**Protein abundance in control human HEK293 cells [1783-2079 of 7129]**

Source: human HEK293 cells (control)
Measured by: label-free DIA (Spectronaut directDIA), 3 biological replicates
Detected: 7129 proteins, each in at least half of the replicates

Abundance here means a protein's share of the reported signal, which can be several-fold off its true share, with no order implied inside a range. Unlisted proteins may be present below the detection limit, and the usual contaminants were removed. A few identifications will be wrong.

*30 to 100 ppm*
L-aminoadipate-semialdehyde dehydrogenase-phosphopantetheinyl transferase (AASDHPPT)
Palmitoyl-protein thioesterase ABHD10, mitochondrial (ABHD10)
sn-1-specific diacylglycerol lipase ABHD11 (ABHD11)
3-ketoacyl-CoA thiolase, peroxisomal (ACAA1)
Acetyl-CoA acetyltransferase, cytosolic (ACAT2)
Golgi resident protein GCP60 (ACBD3)
Peroxisomal acyl-coenzyme A oxidase 1 (ACOX1)
Malonate--CoA ligase ACSF3, mitochondrial (ACSF3)
Acylphosphatase-1 (ACYP1)
Disintegrin and metalloproteinase domain-containing protein 10 (ADAM10)
Alpha-adducin (ADD1)
Adipose-secreted signaling protein (ADISSP)
Adenylosuccinate lyase (ADSL)
Afadin (AFDN)
Adenosylhomocysteinase 3 (AHCYL2)
A-kinase anchor protein 12 (AKAP12)
A-kinase anchor protein 8 (AKAP8)
Aldo-keto reductase family 1 member B1 (AKR1B1)
Fructose-bisphosphate aldolase C (ALDOC)
Dolichyl-phosphate beta-glucosyltransferase (ALG5)
Annexin A1 (ANXA1)
AP-3 complex subunit beta-1 (AP3B1)
AP-3 complex subunit sigma-1 (AP3S1)
Amyloid beta precursor like protein 2 (APLP2)
Rho guanine nucleotide exchange factor 1 (ARHGEF1)
AT-rich interactive domain-containing protein 2 (ARID2)
Activating signal cointegrator 1 complex subunit 3 (ASCC3)
V-type proton ATPase subunit S1 (ATP6AP1)
V-type proton ATPase subunit E 1 (ATP6V1E1)
Ataxin-10 (ATXN10)
Methylglutaconyl-CoA hydratase, mitochondrial (AUH)
Beta-2-microglobulin (B2M)
Beta-1,4-glucuronyltransferase 1 (B4GAT1)
BPTF-associated chromatin complex component 1 (BACC1)
BAR/IMD domain-containing adapter protein 2 (BAIAP2)
Vesicle transport protein SEC20 (BNIP1)
Protein BUD31 homolog (BUD31)
eIF5-mimic protein 2 (BZW1)
Leydig cell tumor 10 kDa protein homolog (C19orf53)
Calcium/calmodulin-dependent protein kinase type II subunit delta (CAMK2D)
Calpain small subunit 1 (CAPNS1)
Peripheral plasma membrane protein CASK (CASK)
Chromobox protein homolog 8 (CBX8)
Coiled-coil domain-containing protein 12 (CCDC12)
Cyclin-K (CCNK)
Leukocyte surface antigen CD47 (CD47)
Cyclin-dependent kinase 2 (CDK2)
CDK5 regulatory subunit-associated protein 3 (CDK5RAP3)
Chromosome alignment-maintaining phosphoprotein 1 (CHAMP1)
Chromodomain-helicase-DNA-binding protein 7 (CHD7)
Charged multivesicular body protein 6 (CHMP6)
Calcineurin B homologous protein 1 (CHP1)
Clathrin light chain B (CLTB)
UMP-CMP kinase (CMPK1)
CCR4-NOT transcription complex subunit 1 (CNOT1)
Coatomer subunit beta (COPB1)
COP9 signalosome complex subunit 2 (COPS2)
COP9 signalosome complex subunit 8 (COPS8)
Catenin alpha-2 (CTNNA2)
RNA polymerase-associated protein CTR9 homolog (CTR9)
Cullin-3 (CUL3)
Cytoplasmic FMR1-interacting protein 1 (CYFIP1)
CYFIP-related Rac1 interactor B (CYRIB)
Acyl-CoA-binding protein (DBI)
Lipoamide acyltransferase component of branched-chain alpha-keto acid dehydrogenase complex, mitochondrial (DBT)
Putative hydrolase DDAH2 (DDAH2)
Protein DDI1 homolog 2 (DDI2)
ATP-dependent RNA helicase DDX39A (DDX39A)
Probable ATP-dependent RNA helicase DDX52 (DDX52)
7-dehydrocholesterol reductase (DHCR7)
Dehydrogenase/reductase SDR family member 7 (DHRS7)
Probable ATP-dependent RNA helicase DHX37 (DHX37)
Dimethyladenosine transferase (DIMT1)
Disks large homolog 1 (DLG1)
DNA methyltransferase 1-associated protein 1 (DMAP1)
DnaJ homolog subfamily B member 7 (DNAJB7)
DnaJ homolog subfamily C member 9 (DNAJC9)
Zinc finger protein ubi-d4 (DPF2)
Dipeptidyl peptidase 3 (DPP3)
Dihydropyrimidinase-related protein 2 (DPYSL2)
Dr1-associated corepressor (DRAP1)
EGF-like repeat and discoidin I-like domain-containing protein 3 (EDIL3)
Ephrin-B1 (EFNB1)
Eukaryotic translation initiation factor 3 subunit M (EIF3M)
Elongin-C (ELOC)
ER membrane protein complex subunit 4 (EMC4)
Transcription and mRNA export factor ENY2 (ENY2)
Protein 4.1 (EPB41)
Ectopic P granules protein 5 homolog (EPG5)
Ephrin type-A receptor 7 (EPHA7)
Exonuclease 3'-5' domain-containing protein 2 (EXD2)
Exosome complex component RRP42 (EXOSC7)
Protein FAM210A (FAM210A)
Adrenodoxin, mitochondrial (FDX1)
FAD synthase (FLAD1)
Fragile X messenger ribonucleoprotein 1 (FMR1)
Fascin (FSCN1)
Gamma-aminobutyric acid receptor-associated protein-like 1 (GABARAPL1)
Gamma-aminobutyric acid receptor-associated protein-like 2 (GABARAPL2)
GTPase-activating protein and VPS9 domain-containing protein 1 (GAPVD1)
Golgi apparatus protein 1 (GLG1)
GPI-anchor transamidase component GPAA1 (GPAA1)
G patch domain-containing protein 4 (GPATCH4)
Glycerol-3-phosphate dehydrogenase 1-like protein (GPD1L)
G-patch domain and KOW motifs-containing protein (GPKOW)
Golgi pH regulator A (GPR89A/GPR89B)
COP9 signalosome complex subunit 1 (GPS1)
Protein Aster-A (GRAMD1A)
Glucoside xylosyltransferase 1 (GXYLT1)
HCLS1-associated protein X-1 (HAX1)
5'-deoxynucleotidase HDDC2 (HDDC2)
Heme-binding protein 1 (HEBP1)
Beta-hexosaminidase subunit alpha (HEXA)
High mobility group protein 20A (HMG20A)
GTPase HRas (HRAS)
Heat shock 70 kDa protein 13 (HSPA13)
Heat shock 70 kDa protein 14 (HSPA14)
Hsp70-binding protein 1 (HSPBP1)
Immediate early response 3-interacting protein 1 (IER3IP1)
Integrin alpha-5 (ITGA5)
Inosine triphosphate pyrophosphatase (ITPA)
Inositol 1,4,5-trisphosphate-gated calcium channel ITPR3 (ITPR3)
Protein jagunal homolog 1 (JAGN1)
Kinesin-like protein KIF23 (KIF23)
Kinesin-like protein KIF2A (KIF2A)
KIF-binding protein (KIFBP)
Lysine-rich nucleolar protein 1 (KNOP1)
Laminin subunit beta-1 (LAMB1)
Lysocardiolipin acyltransferase 1 (LCLAT1)
U6 snRNA-associated Sm-like protein LSm7 (LSM7)
Protein LTV1 homolog (LTV1)
LYR motif-containing protein 2 (LYRM2)
Complex III assembly factor LYRM7 (LYRM7)
Protein MAK16 homolog (MAK16)
Lysosomal alpha-mannosidase (MAN2B1)
Malignant T-cell-amplified sequence 1 (MCTS1)
Chromatin modification-related protein MEAF6 (MEAF6)
Mitochondrial fission factor (MFF)
Mitochondrial genome maintenance exonuclease 1 (MGME1)
Transport and Golgi organization protein 1 homolog (MIA3)
Migration and invasion enhancer 1 (MIEN1)
Multiple inositol polyphosphate phosphatase 1 (MINPP1)
MOB kinase activator 1B (MOB1B)
Helicase MOV-10 (MOV10)
U3 small nucleolar ribonucleoprotein protein MPP10 (MPHOSPH10)
Myelin protein zero-like protein 1 (MPZL1)
rRNA methyltransferase 3, mitochondrial (MRM3)
Large ribosomal subunit protein uL15m (MRPL15)
Large ribosomal subunit protein uL22m (MRPL22)
Large ribosomal subunit protein bL32m (MRPL32)
Large ribosomal subunit protein mL54 (MRPL54)
Large ribosomal subunit protein mL55 (MRPL55)
Small ribosomal subunit protein mS40 (MRPS18B)
ATP synthase F(0) complex subunit a (MT-ATP6)
Matrix-remodeling-associated protein 7 (MXRA7)
Unconventional myosin-Ic (MYO1C)
Unconventional myosin-VI (MYO6)
N-alpha-acetyltransferase 15, NatA auxiliary subunit (NAA15)
Condensin complex subunit 1 (NCAPD2)
Nuclear receptor coactivator 5 (NCOA5)
Nucleoporin NDC1 (NDC1)
NADH dehydrogenase [ubiquinone] iron-sulfur protein 5 (NDUFS5)
NADH dehydrogenase [ubiquinone] iron-sulfur protein 6, mitochondrial (NDUFS6)
Ubiquitin-like protein NEDD8 (NEDD8)
Nuclear envelope integral membrane protein 1 (NEMP1)
NPC intracellular cholesterol transporter 1 (NPC1)
Nuclear protein localization protein 4 homolog (NPLOC4)
Cytosolic Fe-S cluster assembly factor NUBP1 (NUBP1)
Nucleoporin NUP35 (NUP35)
Nucleoporin Nup37 (NUP37)
2-oxoglutarate dehydrogenase complex component E1 (OGDH)
Mitochondrial inner membrane protein OXA1L (OXA1L)
Succinyl-CoA:3-ketoacid coenzyme A transferase 1, mitochondrial (OXCT1)
Protein kinase C and casein kinase substrate in neurons protein 2 (PACSIN2)
Platelet-activating factor acetylhydrolase IB subunit alpha2 (PAFAH1B2)
p21-activated protein kinase-interacting protein 1 (PAK1IP1)
Mitochondrial import inner membrane translocase subunit TIM16 (PAM16)
Poly(A)-specific ribonuclease PARN (PARN)
Protein PBDC1 (PBDC1)
Protein-L-isoaspartate(D-aspartate) O-methyltransferase (PCMT1)
Programmed cell death protein 10 (PDCD10)
ATP-dependent 6-phosphofructokinase, liver type (PFKL)
Profilin-2 (PFN2)
Phosphoglucomutase-1 (PGM1)
PHD finger protein 6 (PHF6)
Histone lysine demethylase PHF8 (PHF8)
PH-interacting protein (PHIP)
GPI-anchor transamidase component PIGS (PIGS)
Putative phospholipase B-like 2 (PLBD2)
Plexin-B2 (PLXNB2)
Pogo transposable element with ZNF domain (POGZ)
DNA-directed RNA polymerases I and III subunit RPAC2 (POLR1D)
DNA-directed RNA polymerase I subunit RPA49 (POLR1E)
DNA-directed RNA polymerase I subunit RPA43 (POLR1F)
DNA-directed RNA polymerase II subunit RPB4 (POLR2D)
Periphilin-1 (PPHLN1)
Peptidyl-prolyl cis-trans isomerase D (PPID)
Peptidyl-prolyl cis-trans isomerase H (PPIH)
Peptidyl-prolyl cis-trans isomerase-like 4 (PPIL4)
Serine/threonine-protein phosphatase 1 regulatory subunit 10 (PPP1R10)
Protein phosphatase 1 regulatory subunit 12A (PPP1R12A)
Protein phosphatase 1 regulatory subunit 7 (PPP1R7)
Serine/threonine-protein phosphatase 5 (PPP5C)
cAMP-dependent protein kinase type I-alpha regulatory subunit (PRKAR1A)
Pre-mRNA-splicing factor 38B (PRPF38B)
Tyrosine-protein phosphatase non-receptor type 11 (PTPN11)
Receptor-type tyrosine-protein phosphatase F (PTPRF)
Pumilio homolog 3 (PUM3)
Ras-related protein Rab-23 (RAB23)
Ras-related protein Rab-8B (RAB8B)
Rab-like protein 3 (RABL3)
mRNA export factor RAE1 (RAE1)
Ras-related protein Ral-B (RALB)
Retinoblastoma-binding protein 5 (RBBP5)
E3 ubiquitin-protein ligase RBBP6 (RBBP6)
RNA-binding protein 12 (RBM12)
RNA-binding protein 3 (RBM3)
RNA-binding protein 6 (RBM6)
Retinol dehydrogenase 13 (RDH13)
ATP-dependent DNA helicase Q1 (RECQL)
Protein RER1 (RER1)
RNA exonuclease 4 (REXO4)
Replication factor C subunit 3 (RFC3)
Replication factor C subunit 5 (RFC5)
Rho-related GTP-binding protein RhoG (RHOG)
Large ribosomal subunit protein eL30 (RPL30)
Ribonucleoside-diphosphate reductase large subunit (RRM1)
Ribosomal RNA processing protein 36 homolog (RRP36)
Ribosomal RNA-processing protein 7 homolog A (RRP7A)
Ribosomal RNA-processing protein 8 (RRP8)
Spliceosome associated factor 3, U4/U6 recycling protein (SART3)
Secretory carrier-associated membrane protein 1 (SCAMP1)
Saccharopine dehydrogenase-like oxidoreductase (SCCPDH)
45 kDa calcium-binding protein (SDF4)
Protein transport protein Sec24C (SEC24C)
Septin-11 (SEPTIN11)
Splicing factor 3A subunit 2 (SF3A2)
Sphingosine-1-phosphate lyase 1 (SGPL1)
Sialin (SLC17A5)
Adenosine 3'-phospho 5'-phosphosulfate transporter 1 (SLC35B2)
Zinc transporter ZIP10 (SLC39A10)
SWI/SNF-related matrix-associated actin-dependent regulator of chromatin subfamily D member 2 (SMARCD2)
Structural maintenance of chromosomes protein 2 (SMC2)
Sorting nexin-9 (SNX9)
Serine/arginine-rich splicing factor 5 (SRSF5)
STAM-binding protein (STAMBP)
Metalloreductase STEAP3 (STEAP3)
Serine/threonine-protein kinase 25 (STK25)
Spermatid perinuclear RNA-binding protein (STRBP)
Striatin (STRN)
Transcription elongation factor SPT5 (SUPT5H)
Surfeit locus protein 6 (SURF6)
Synapse-associated protein 1 (SYAP1)
Symplekin (SYMPK)
Nesprin-2 (SYNE2)
Protein TASOR (TASOR)
FAST kinase domain-containing protein 4 (TBRG4)
Transcription elongation factor A protein 1 (TCEA1)
Tuftelin-interacting protein 11 (TFIP11)
THO complex subunit 5 (THOC5)
THO complex subunit 7 (THOC7)
Mitochondrial import inner membrane translocase subunit Tim17-B (TIMM17B)
TLC domain-containing protein 3A (TLCD3A)
Transducin-like enhancer protein 1 (TLE1)
Transducin-like enhancer protein 3 (TLE3)
Transmembrane protein 126A (TMEM126A)
Transmembrane protein 160 (TMEM160)
Transmembrane protein 214 (TMEM214)
Transmembrane protein 256 (TMEM256)
Tumor necrosis factor receptor superfamily member 10B (TNFRSF10B)
Translationally-controlled tumor protein (TPT1)
Targeting protein for Xklp2 (TPX2)
Trafficking protein particle complex subunit 3 (TRAPPC3)
E3 ubiquitin-protein ligase TRIP12 (TRIP12)
Multifunctional methyltransferase subunit TRM112-like protein (TRMT112)
Elongation factor Ts, mitochondrial (TSFM)
Tetratricopeptide repeat protein 19, mitochondrial (TTC19)
Tubulin alpha-3C chain (TUBA3C/TUBA3D)
Tubulin gamma-1 chain (TUBG1)
Ubiquitin-like protein 4A (UBL4A)
UBX domain-containing protein 4 (UBXN4)
Ubiquitin recognition factor in ER-associated degradation protein 1 (UFD1)
Protein unc-45 homolog A (UNC45A)
Uroporphyrinogen decarboxylase (UROD)
U3 small nucleolar RNA-associated protein 6 homolog (UTP6)
Vitamin K epoxide reductase complex subunit 1-like protein 1 (VKORC1L1)
Intermembrane lipid transfer protein VPS13A (VPS13A)
Vacuolar protein-sorting-associated protein 25 (VPS25)
Vacuolar protein sorting-associated protein 29 (VPS29)
WD repeat-containing protein 74 (WDR74)
Serine/threonine-protein kinase WNK1 (WNK1)
Pre-mRNA-splicing regulator WTAP (WTAP)
Zinc finger CCCH domain-containing protein 14 (ZC3H14)
Zinc finger CCCH-type antiviral protein 1 (ZC3HAV1)
Zinc finger protein 512 (ZNF512)
Centromere/kinetochore protein zw10 homolog (ZW10)
Zyxin (ZYX)